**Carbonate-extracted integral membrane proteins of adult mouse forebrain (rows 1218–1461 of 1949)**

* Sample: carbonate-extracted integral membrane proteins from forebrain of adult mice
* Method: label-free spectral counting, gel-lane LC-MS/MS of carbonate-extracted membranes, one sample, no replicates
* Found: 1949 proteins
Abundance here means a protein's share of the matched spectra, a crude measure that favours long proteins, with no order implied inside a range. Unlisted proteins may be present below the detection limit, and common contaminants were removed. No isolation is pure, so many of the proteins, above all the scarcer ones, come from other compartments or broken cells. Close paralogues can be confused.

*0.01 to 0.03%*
Aars1 (Alanine--tRNA ligase, cytoplasmic) [Q8BGQ7]: usual location: cytoplasm and nucleus; Abcb1a (ATP-dependent translocase ABCB1) [P21447]: usual location: cell membrane and apical cell membrane; Abhd17b (Alpha/beta hydrolase domain-containing protein 17B) [Q7M759]: usual location: cell membrane and recycling endosome membrane; Abhd3 (Phospholipase ABHD3) [Q91ZH7]: usual location: membrane; Acadvl (Very long-chain specific acyl-CoA dehydrogenase, mitochondrial) [P50544]: usual location: mitochondrion; Acbd5 (Acyl-CoA-binding domain-containing protein 5) [Q5XG73]: usual location: peroxisome; Acta1 (Actin, alpha skeletal muscle) [P68134]: usual location: cytoplasm and cytoskeleton; Adcyap1r1 (Pituitary adenylate cyclase-activating polypeptide type I receptor) [P70205]: usual location: cell membrane; Add3 (Gamma-adducin) [Q9QYB5]: usual location: cytoplasm and cytoskeleton; Ak1 (Adenylate kinase isoenzyme 1) [Q9R0Y5]: usual location: cytoplasm; Ank1 (Ankyrin-1) [Q02357]: usual location: cytoplasm and cytoskeleton; Anxa5 (Annexin A5) [P48036]; Arc (Activity-regulated cytoskeleton-associated protein) [Q9WV31]: usual location: extracellular vesicle membrane and postsynaptic cell membrane; Arf6 (ADP-ribosylation factor 6) [P62331]: usual location: cytoplasm and cytosol; Arfgap1 (ADP-ribosylation factor GTPase-activating protein 1) [Q9EPJ9]: usual location: cytoplasm and Golgi; Arhgap32 (Rho GTPase-activating protein 32) [Q811P8]: usual location: postsynaptic density and cell projection; Arl15 (ADP-ribosylation factor-like protein 15) [Q8BGR6]; Asah1 (Acid ceramidase) [Q9WV54]: usual location: lysosome and secreted; Asic1 (Acid-sensing ion channel 1) [Q6NXK8]: usual location: cell membrane and postsynaptic cell membrane; Atg9a (Autophagy-related protein 9A) [Q68FE2]: usual location: preautophagosomal structure membrane and cytoplasmic vesicle; Atp5f1d (ATP synthase F(1) complex subunit delta, mitochondrial) [Q9D3D9]: usual location: mitochondrion; Atp5mj (ATP synthase F(0) complex subunit j, mitochondrial) [P56379]: usual location: mitochondrion; Atp5pf (ATP synthase peripheral stalk subunit F6, mitochondrial) [P97450]: usual location: mitochondrion.
Atp6ap2 (Renin receptor) [Q9CYN9]: usual location: endoplasmic reticulum and lysosome; Atrn (Attractin) [Q9WU60]: usual location: cell membrane; Bcas3 (BCAS3 microtubule associated cell migration factor) [Q8CCN5]: usual location: nucleus and cytoplasm; Bri3bp (BRI3-binding protein) [Q8BXV2]: usual location: mitochondrion; Ca4 (Carbonic anhydrase 4) [Q64444]: usual location: cell membrane; Cacng2 (Voltage-dependent calcium channel gamma-2 subunit) [O88602]: usual location: membrane and synapse; Camlg (Guided entry of tail-anchored proteins factor CAMLG) [P49070]: usual location: endoplasmic reticulum; Capza2 (F-actin-capping protein subunit alpha-2) [P47754]; Caskin1 (Caskin-1) [Q6P9K8]: usual location: cytoplasm; Cdipt (CDP-diacylglycerol--inositol 3-phosphatidyltransferase) [Q8VDP6]: usual location: endoplasmic reticulum and cell membrane; Cds1 (Phosphatidate cytidylyltransferase 1) [P98191]: usual location: endoplasmic reticulum; Chmp1a (Charged multivesicular body protein 1a) [Q921W0]: usual location: cytoplasm and endosome membrane; Ckap5 (Cytoskeleton-associated protein 5) [A2AGT5]: usual location: cytoplasm and cytoskeleton; Clta (Clathrin light chain A) [O08585]: usual location: cytoplasmic vesicle membrane and membrane; Cmtm4 (CKLF-like MARVEL transmembrane domain-containing protein 4) [Q8CJ61]: usual location: membrane; Cmtm5 (CKLF-like MARVEL transmembrane domain-containing protein 5) [Q9D6G9]: usual location: membrane; Cnksr2 (Connector enhancer of kinase suppressor of ras 2) [Q80YA9]: usual location: cytoplasm and membrane; Cnrip1 (CB1 cannabinoid receptor-interacting protein 1) [Q5M8N0]; Cntnap5a (Contactin-associated protein like 5-1) [Q0V8T9]: usual location: membrane; Coq9 (Ubiquinone biosynthesis protein COQ9, mitochondrial) [Q8K1Z0]: usual location: mitochondrion; Coro2b (Coronin-2B) [Q8BH44]: usual location: cytoplasm and cytoskeleton; Creld1 (Protein disulfide isomerase Creld1) [Q91XD7]: usual location: membrane; Crtac1 (Cartilage acidic protein 1) [Q8R555]: usual location: secreted and extracellular space.
Ctbp1 (C-terminal-binding protein 1) [O88712]: usual location: cytoplasm and nucleus; Ctnnd1 (Catenin delta-1) [P30999]: usual location: cell junction and adherens junction; Cyfip1 (Cytoplasmic FMR1-interacting protein 1) [Q7TMB8]: usual location: cytoplasm and perinuclear region; Cyp2d22 (Cytochrome P450) [Q91W87]; Dad1 (Dolichyl-diphosphooligosaccharide--protein glycosyltransferase subunit DAD1) [P61804]: usual location: endoplasmic reticulum; Dag1 (Dystroglycan 1) [Q62165]: usual location: secreted and extracellular space; Dars1 (Aspartate--tRNA ligase, cytoplasmic) [Q922B2]: usual location: cytoplasm; Dbt (Lipoamide acyltransferase component of branched-chain alpha-keto acid dehydrogenase complex, mitochondrial) [P53395]: usual location: mitochondrion; Dcakd (Dephospho-CoA kinase domain-containing protein) [Q8BHC4]; Dctn2 (Dynactin subunit 2) [Q99KJ8]: usual location: cytoplasm and cytoskeleton; Ddrgk1 (DDRGK domain-containing protein 1) [Q80WW9]: usual location: endoplasmic reticulum; Ddx3x (ATP-dependent RNA helicase DDX3X) [Q62167]: usual location: cell membrane and nucleus; Dhrs7 (Dehydrogenase/reductase SDR family member 7) [Q9CXR1]: usual location: endoplasmic reticulum; Dip2b (Disco-interacting protein 2 homolog B) [Q3UH60]: usual location: cell projection and dendrite; Dnaja2 (DnaJ homolog subfamily A member 2) [Q9QYJ0]: usual location: membrane; Dnajb11 (DnaJ homolog subfamily B member 11) [Q99KV1]: usual location: endoplasmic reticulum; Dnajb12 (DnaJ homolog subfamily B member 12) [Q9QYI4]: usual location: endoplasmic reticulum and nucleus; Dnajc16 (DnaJ homolog subfamily C member 16) [Q80TN4]: usual location: endoplasmic reticulum; Dnm2 (Dynamin-2) [P39054]: usual location: cytoplasm and cytoskeleton; Dock4 (Dedicator of cytokinesis protein 4) [P59764]: usual location: cell membrane and cytoplasm; Dock9 (Dedicator of cytokinesis protein 9) [Q8BIK4]: usual location: endomembrane system; Dusp15 (Dual specificity protein phosphatase 15) [Q8R4V2]: usual location: cell membrane; Dynll2 (Dynein light chain 2, cytoplasmic) [Q9D0M5]: usual location: cytoplasm and cytoskeleton.
Eif4a1 (Eukaryotic initiation factor 4A-I) [P60843]: usual location: cytoplasm and perinuclear region; Elmo1 (Engulfment and cell motility protein 1) [Q8BPU7]: usual location: cytoplasm and cell membrane; Emc2 (ER membrane protein complex subunit 2) [Q9CRD2]: usual location: endoplasmic reticulum; Emc3 (ER membrane protein complex subunit 3) [Q99KI3]: usual location: endoplasmic reticulum; Erlin1 (Erlin-1) [Q91X78]: usual location: endoplasmic reticulum; Ermp1 (Endoplasmic reticulum metallopeptidase 1) [Q3UVK0]: usual location: endoplasmic reticulum; Esyt1 (Extended synaptotagmin-1) [Q3U7R1]: usual location: endoplasmic reticulum and cell membrane; Exoc5 (Exocyst complex component 5) [Q3TPX4]: usual location: cytoplasm and midbody; Extl2 (Exostosin-like 2) [Q9ES89]: usual location: endoplasmic reticulum; F3 (Tissue factor) [P20352]: usual location: membrane; Faim2 (Protein lifeguard 2) [Q8K097]: usual location: cell membrane and membrane raft; Fth1 (Ferritin heavy chain) [P09528]: usual location: cytoplasm and cytoplasmic vesicle; Gabrb3 (Gamma-aminobutyric acid receptor subunit beta-3) [P63080]: usual location: postsynaptic cell membrane and cell membrane; Gabrd (Gamma-aminobutyric acid receptor subunit delta) [P22933]: usual location: cell membrane; Gdap1l1 (Ganglioside-induced differentiation-associated protein 1-like 1) [Q8VE33]; Glod4 (Glyoxalase domain-containing protein 4) [Q9CPV4]: usual location: mitochondrion; Gng12 (Guanine nucleotide-binding protein G(I)/G(S)/G(O) subunit gamma-12) [Q9DAS9]: usual location: cell membrane; Gng7 (Guanine nucleotide-binding protein G(I)/G(S)/G(O) subunit gamma-7) [Q61016]: usual location: cell membrane; Gpd1 (Glycerol-3-phosphate dehydrogenase [NAD(+)], cytoplasmic) [P13707]: usual location: cytoplasm; Gpr37 (Prosaposin receptor GPR37) [Q9QY42]: usual location: cell projection and dendrite; Gsk3b (Glycogen synthase kinase-3 beta) [Q9WV60]: usual location: cytoplasm and nucleus; Gstp1 (Glutathione S-transferase P 1) [P19157]: usual location: cytoplasm and mitochondrion; Gucy1a2 (Guanylate cyclase soluble subunit alpha-2) [F8VQK3].
H2az1 (Histone H2A.Z) [P0C0S6]: usual location: nucleus and chromosome; Hagh (Hydroxyacylglutathione hydrolase, mitochondrial) [Q99KB8]: usual location: mitochondrion and cytoplasm; Hdac11 (Histone deacetylase 11) [Q91WA3]: usual location: nucleus; Hibadh (3-hydroxyisobutyrate dehydrogenase, mitochondrial) [Q99L13]: usual location: mitochondrion; Hibch (3-hydroxyisobutyryl-CoA hydrolase, mitochondrial) [Q8QZS1]: usual location: mitochondrion; Hnrnpm (Heterogeneous nuclear ribonucleoprotein M) [Q9D0E1]: usual location: nucleus; Idh1 (Isocitrate dehydrogenase [NADP] cytoplasmic) [O88844]: usual location: cytoplasm and cytosol; Itgb1 (Integrin beta-1) [P09055]: usual location: cell membrane and cell projection; Itgb2 (Integrin beta-2) [P11835]: usual location: cell membrane and membrane raft; Ivd (Isovaleryl-CoA dehydrogenase, mitochondrial) [Q9JHI5]: usual location: mitochondrion; Jup (Junction plakoglobin) [Q02257]: usual location: cell junction and adherens junction; Kcna4 (Potassium voltage-gated channel subfamily A member 4) [Q61423]: usual location: cell membrane and cell projection; Kcna6 (Potassium voltage-gated channel subfamily A member 6) [Q61923]: usual location: cell membrane; Kcnj4 (Inward rectifier potassium channel 4) [P52189]: usual location: cell membrane and postsynaptic cell membrane; Kras (GTPase KRas) [P32883]: usual location: cell membrane and endomembrane system; Lancl1 (Glutathione S-transferase LANCL1) [O89112]: usual location: cytoplasm and cell membrane; Lgi3 (Leucine-rich repeat LGI family member 3) [Q8K406]: usual location: secreted and cytoplasmic vesicle; Lingo2 (Leucine-rich repeat and immunoglobulin-like domain-containing nogo receptor-interacting protein 2) [Q3URE9]: usual location: membrane; Lmtk2 (Serine/threonine-protein kinase LMTK2) [Q3TYD6]: usual location: membrane; Lrfn4 (Leucine-rich repeat and fibronectin type-III domain-containing protein 4) [Q80XU8]: usual location: membrane; Madd (MAP kinase-activating death domain protein) [Q80U28]: usual location: cell membrane and cytoplasm; Map4 (Microtubule-associated protein 4) [P27546]: usual location: cytoplasm and cytoskeleton; Mapk10 (Mitogen-activated protein kinase 10) [Q61831]: usual location: cytoplasm and membrane.
Marchf5 (E3 ubiquitin-protein ligase MARCHF5) [Q3KNM2]: usual location: mitochondrion and endoplasmic reticulum; Marcks (Myristoylated alanine-rich C-kinase substrate) [P26645]: usual location: cell membrane and cytoplasm; Mertk (Tyrosine-protein kinase Mer) [Q60805]: usual location: cell membrane; Mgrn1 (E3 ubiquitin-protein ligase MGRN1) [Q9D074]: usual location: early endosome and cytoplasm; Mlf2 (Myeloid leukemia factor 2) [Q99KX1]: usual location: cytoplasm and nucleus; Mrps27 (Small ribosomal subunit protein mS27) [Q8BK72]: usual location: cytoplasm and mitochondrion; mt-Nd2 (NADH-ubiquinone oxidoreductase chain 2) [P03893]: usual location: mitochondrion; Myo18a (Unconventional myosin-XVIIIa) [Q9JMH9]: usual location: Golgi and cytoplasm; Ncstn (Nicastrin) [P57716]: usual location: membrane and cytoplasmic vesicle membrane; Ndrg3 (Protein NDRG3) [Q9QYF9]; Ndufa3 (NADH dehydrogenase [ubiquinone] 1 alpha subcomplex subunit 3) [Q9CQ91]: usual location: mitochondrion; Ndufb3 (NADH dehydrogenase [ubiquinone] 1 beta subcomplex subunit 3) [Q9CQZ6]: usual location: mitochondrion; Ndufv3 (NADH dehydrogenase [ubiquinone] flavoprotein 3, mitochondrial) [Q8BK30]: usual location: mitochondrion; Nos1 (Nitric oxide synthase 1) [Q9Z0J4]: usual location: cell membrane and sarcolemma; Nrn1 (Neuritin) [Q8CFV4]: usual location: cell membrane and synapse; Nrp1 (Neuropilin-1) [P97333]: usual location: mitochondrion and cell membrane; Nrp2 (Neuropilin-2) [O35375]: usual location: membrane; Nsdhl (Sterol-4-alpha-carboxylate 3-dehydrogenase, decarboxylating) [Q9R1J0]: usual location: endoplasmic reticulum and lipid droplet; Odr4 (Protein odr-4 homolog) [Q4PJX1]: usual location: membrane; Opa3 (Optic atrophy 3 protein homolog) [Q505D7]: usual location: mitochondrion; Opalin (Opalin) [Q7M750]: usual location: cell membrane; Oxr1 (Oxidation resistance protein 1) [Q4KMM3]: usual location: mitochondrion and nucleus; P2ry12 (P2Y purinoceptor 12) [Q9CPV9]: usual location: cell membrane.
Pacs1 (Phosphofurin acidic cluster sorting protein 1) [Q8K212]: usual location: Golgi; Pck2 (Phosphoenolpyruvate carboxykinase [GTP], mitochondrial) [Q8BH04]: usual location: mitochondrion; Pcsk1n (ProSAAS) [Q9QXV0]: usual location: secreted and Golgi; Pdk1 ([Pyruvate dehydrogenase (acetyl-transferring)] kinase isozyme 1, mitochondrial) [Q8BFP9]: usual location: mitochondrion; Pdxp (Chronophin) [P60487]: usual location: cytoplasm and cytosol; Pex11b (Peroxisomal membrane protein 11B) [Q9Z210]: usual location: peroxisome; Pgam5 (Serine/threonine-protein phosphatase PGAM5, mitochondrial) [Q8BX10]: usual location: mitochondrion; Pgd (6-phosphogluconate dehydrogenase, decarboxylating) [Q9DCD0]: usual location: cytoplasm; Pgm2l1 (Glucose 1,6-bisphosphate synthase) [Q8CAA7]: usual location: cytoplasm and cytosol; Pgrmc2 (Membrane-associated progesterone receptor component 2) [Q80UU9]: usual location: membrane and nucleus; Pgs1 (CDP-diacylglycerol--glycerol-3-phosphate 3-phosphatidyltransferase, mitochondrial) [Q8BHF7]: usual location: mitochondrion; Phgdh (D-3-phosphoglycerate dehydrogenase) [Q61753]; Phyhip (Phytanoyl-CoA hydroxylase-interacting protein) [Q8K0S0]; Pip4k2a (Phosphatidylinositol 5-phosphate 4-kinase type-2 alpha) [O70172]: usual location: cell membrane and nucleus; Pisd (Phosphatidylserine decarboxylase proenzyme, mitochondrial) [Q8BSF4]: usual location: mitochondrion and cytoplasm; Plcl2 (Inactive phospholipase C-like protein 2) [Q8K394]: usual location: cytoplasm; Pld3 (5'-3' exonuclease PLD3) [O35405]: usual location: endoplasmic reticulum and lysosome; Pllp (Plasmolipin) [Q9DCU2]: usual location: membrane and cell membrane; Plppr2 (Phospholipid phosphatase-related protein type 2) [Q8VCY8]: usual location: membrane; Ppib (Peptidyl-prolyl cis-trans isomerase B) [P24369]: usual location: endoplasmic reticulum and melanosome; Ppox (Protoporphyrinogen oxidase) [P51175]: usual location: mitochondrion; Ppp2r5e (Serine/threonine-protein phosphatase 2A 56 kDa regulatory subunit epsilon isoform) [Q61151]: usual location: cytoplasm; Ppp3r1 (Calcineurin subunit B type 1) [Q63810]: usual location: cytoplasm and cytosol.
Prodh (Proline dehydrogenase 1, mitochondrial) [Q9WU79]: usual location: mitochondrion; Prps1 (Ribose-phosphate pyrophosphokinase 1) [Q9D7G0]; Psap (Prosaposin) [Q61207]: usual location: secreted and lysosome; Psat1 (Phosphoserine aminotransferase) [Q99K85]; Psd (PH and SEC7 domain-containing protein 1) [Q5DTT2]: usual location: cell membrane and cell projection; Psmd2 (26S proteasome non-ATPase regulatory subunit 2) [Q8VDM4]; Ptgfrn (Prostaglandin F2 receptor negative regulator) [Q9WV91]: usual location: endoplasmic reticulum and Golgi; Ptpre (Receptor-type tyrosine-protein phosphatase epsilon) [P49446]: usual location: cell membrane and cytoplasm; Pycr2 (Pyrroline-5-carboxylate reductase 2) [Q922Q4]: usual location: cytoplasm and mitochondrion; Rab11fip2 (Rab11 family-interacting protein 2) [G3XA57]: usual location: cell membrane and recycling endosome membrane; Rab24 (Ras-related protein Rab-24) [P35290]: usual location: cytoplasm and cytosol; Rab2b (Ras-related protein Rab-2B) [P59279]: usual location: cell membrane and endoplasmic reticulum; Rab4a (Ras-related protein Rab-4A) [P56371]: usual location: membrane and cytoplasm; Rab9a (Ras-related protein Rab-9A) [Q9R0M6]: usual location: cell membrane and endoplasmic reticulum; Rasa3 (Ras GTPase-activating protein 3) [Q60790]; Reep2 (Receptor expression-enhancing protein 2) [Q8VCD6]: usual location: membrane; Reep5 (Receptor expression-enhancing protein 5) [Q60870]: usual location: endoplasmic reticulum and sarcoplasmic reticulum membrane; Rgs17 (Regulator of G-protein signaling 17) [Q9QZB0]: usual location: membrane and synapse; Rgs20 (Regulator of G-protein signaling 20) [Q9QZB1]: usual location: membrane and nucleus; Rpl10a (Large ribosomal subunit protein uL1) [P53026]: usual location: cytoplasm; Rpl17 (Large ribosomal subunit protein uL22) [Q9CPR4]: usual location: cytoplasm; Rpl19 (Large ribosomal subunit protein eL19) [P84099]: usual location: cytoplasm; Rpl23 (Large ribosomal subunit protein uL14) [P62830]: usual location: cytoplasm.
Rpl27 (Large ribosomal subunit protein eL27) [P61358]: usual location: cytoplasm and cytosol; Rps11 (Small ribosomal subunit protein uS17) [P62281]: usual location: cytoplasm and nucleus; Rps13 (Small ribosomal subunit protein uS15) [P62301]: usual location: cytoplasm and nucleus; Rps3a (Small ribosomal subunit protein eS1) [P97351]: usual location: cytoplasm and nucleus; Rps5 (Small ribosomal subunit protein uS7) [P97461]: usual location: cytoplasm and nucleus; Rps6 (Small ribosomal subunit protein eS6) [P62754]: usual location: cytoplasm and nucleus; Rps9 (Small ribosomal subunit protein uS4) [Q6ZWN5]: usual location: cytoplasm and nucleus; Rras (Ras-related protein R-Ras) [P10833]: usual location: cell membrane; Scn4b (Sodium channel regulatory subunit beta-4) [Q7M729]: usual location: cell membrane; Scn8a (Sodium channel protein type 8 subunit alpha) [Q9WTU3]: usual location: cell membrane and cell projection; Sdhd (Succinate dehydrogenase [ubiquinone] cytochrome b small subunit, mitochondrial) [Q9CXV1]: usual location: mitochondrion; Sec61a2 (Protein transport protein Sec61 subunit alpha isoform 2) [Q9JLR1]: usual location: endoplasmic reticulum; Sec62 (Translocation protein SEC62) [Q8BU14]: usual location: endoplasmic reticulum; Sema4d (Semaphorin-4D) [O09126]: usual location: cell membrane; Shank2 (SH3 and multiple ankyrin repeat domains protein 2) [Q80Z38]: usual location: apical cell membrane and cytoplasm; Sidt1 (SID1 transmembrane family member 1) [Q6AXF6]: usual location: membrane; Slc25a14 (Brain mitochondrial carrier protein 1) [Q9Z2B2]: usual location: mitochondrion; Slc33a1 (Acetyl-coenzyme A transporter 1) [Q99J27]: usual location: endoplasmic reticulum; Slc39a6 (Zinc transporter ZIP6) [Q8C145]: usual location: cell membrane and cell projection; Slc43a2 (Large neutral amino acids transporter small subunit 4) [Q8CGA3]: usual location: cell membrane and basolateral cell membrane; Slc7a11 (Cystine/glutamate transporter) [Q9WTR6]: usual location: cell membrane and cell projection; Sod1 (Superoxide dismutase [Cu-Zn]) [P08228]: usual location: cytoplasm and nucleus; Sorcs3 (VPS10 domain-containing receptor SorCS3) [Q8VI51]: usual location: cell membrane and synaptic cell membrane.
Spryd7 (SPRY domain-containing protein 7) [Q3TFQ1]; Sptb (Spectrin beta chain, erythrocytic) [P15508]: usual location: cytoplasm and cytoskeleton; Stip1 (Stress-induced-phosphoprotein 1) [Q60864]: usual location: cytoplasm and nucleus; Strn (Striatin) [O55106]: usual location: cytoplasm and membrane; Stx4 (Syntaxin-4) [P70452]: usual location: cell membrane and cell projection; Stx8 (Syntaxin-8) [O88983]: usual location: membrane; Stxbp3 (Syntaxin-binding protein 3) [Q60770]: usual location: cytoplasm and cytosol; Svop (Synaptic vesicle 2-related protein) [Q8BFT9]: usual location: cytoplasmic vesicle and secretory vesicle; Syn3 (Synapsin-3) [Q8JZP2]: usual location: cytoplasmic vesicle and secretory vesicle; Synpr (Synaptoporin) [Q8BGN8]: usual location: cytoplasmic vesicle and secretory vesicle; Sypl1 (Synaptophysin-like protein 1) [O09117]: usual location: cytoplasmic vesicle membrane and melanosome; Syt11 (Synaptotagmin-11) [Q9R0N3]: usual location: cytoplasmic vesicle membrane and perikaryon; Tapt1 (Transmembrane anterior posterior transformation protein 1) [Q4VBD2]: usual location: cytoplasm and cytoskeleton; Tbc1d10b (TBC1 domain family member 10B) [Q8BHL3]: usual location: cytoplasm; Tenm3 (Teneurin-3) [Q9WTS6]: usual location: cell membrane and cell projection; Thsd7a (Thrombospondin type-1 domain-containing protein 7A) [Q69ZU6]: usual location: cell membrane and cell projection; Tln1 (Talin-1) [P26039]: usual location: cell projection and ruffle membrane; Tmed10 (Transmembrane emp24 domain-containing protein 10) [Q9D1D4]: usual location: endoplasmic reticulum and Golgi; Tmed7 (Transmembrane emp24 domain-containing protein 7) [D3YZZ5]; Tmem106b (Transmembrane protein 106B) [Q80X71]: usual location: late endosome membrane and lysosome; Tmem11 (Transmembrane protein 11, mitochondrial) [Q8BK08]: usual location: mitochondrion; Tmem132a (Transmembrane protein 132A) [Q922P8]: usual location: Golgi and endoplasmic reticulum; Tmem163 (Transmembrane protein 163) [Q8C996]: usual location: cytoplasmic vesicle and secretory vesicle.
Tmem43 (Transmembrane protein 43) [Q9DBS1]: usual location: endoplasmic reticulum and nucleus; Tmem63b (Mechanosensitive cation channel TMEM63B) [Q3TWI9]: usual location: cell membrane and endoplasmic reticulum; Tomm20 (Mitochondrial import receptor subunit TOM20 homolog) [Q9DCC8]: usual location: mitochondrion; Tprg1l (Tumor protein p63-regulated gene 1-like protein) [Q9DBS2]: usual location: cytoplasmic vesicle and secretory vesicle; Traf3 (TNF receptor-associated factor 3) [Q60803]: usual location: cytoplasm and endosome; Tspan2 (Tetraspanin-2) [Q922J6]: usual location: membrane; Ube2n (Ubiquitin-conjugating enzyme E2 N) [P61089]: usual location: nucleus and cytoplasm; Uqcrh (Cytochrome b-c1 complex subunit 6, mitochondrial) [P99028]: usual location: mitochondrion; Vcam1 (Vascular cell adhesion protein 1) [P29533]: usual location: cell membrane and secreted; Vps26b (Vacuolar protein sorting-associated protein 26B) [Q8C0E2]: usual location: cytoplasm and membrane; Vti1b (Vesicle transport through interaction with t-SNAREs homolog 1B) [O88384]: usual location: early endosome membrane and late endosome membrane; Wdr13 (WD repeat-containing protein 13) [Q91V09]: usual location: nucleus; Yes1 (Tyrosine-protein kinase Yes) [Q04736]: usual location: cell membrane and cytoplasm; Yme1l1 (ATP-dependent zinc metalloprotease YME1L1) [O88967]: usual location: mitochondrion.